# Homo sapiens Major histocompatibility complex class I-related protein 1 (MR1)

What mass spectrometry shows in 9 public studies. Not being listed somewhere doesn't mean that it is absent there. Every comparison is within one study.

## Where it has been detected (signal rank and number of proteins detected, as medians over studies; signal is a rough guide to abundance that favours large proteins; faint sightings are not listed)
iPSC-derived cardiomyocytes [#3100 of 6000 (1 study)]
urothelial cells [#4300 of 7500 (1 study)]
Huh7 cells [#5500 of 11000 (1 study)]
urothelial cells (Homo sapiens with BK polyomavirus) [#4600 of 7500 (1 study)]
CD4+ T cells [#5300 of 7700 (1 study)]

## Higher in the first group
human HCT116 cells with auxin-inducible degron-tagged UPF1; auxin-induced UPF1 depletion (24 h) vs DMSO: 2× (n=4)
PMA-differentiated human THP-1 macrophages vs human THP-1 cells; PMA-differentiated M0 macrophages vs undifferentiated THP-1 monocytes: 2.2× (n=3)

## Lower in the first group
human induced pluripotent stem cells 201B7 vs human dermal fibroblasts HDF1388 in culture; iPSC 201B7 vs parental dermal fibroblasts: quantified only in Fibroblasts (n=3)
in vitro differentiated human SGBS adipocytes; 10 µM TBBPA vs DMSO (4 days): quantified only in DMSO 4 days (n=4)
in vitro differentiated human SGBS adipocytes; 10 µM TBBPA vs DMSO (8 days): quantified only in DMSO 8 days (n=4)
in vitro differentiated human SGBS adipocytes; 10 µM TCBPA vs DMSO (8 days): 1.8× (n=4)

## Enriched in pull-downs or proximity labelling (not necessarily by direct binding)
anti-myc pull-downs from human HEK293T cells; EMC1-myc (Bpa variants) pull-down vs empty vector control: quantified only in EMC1-myc Bpa (n=4)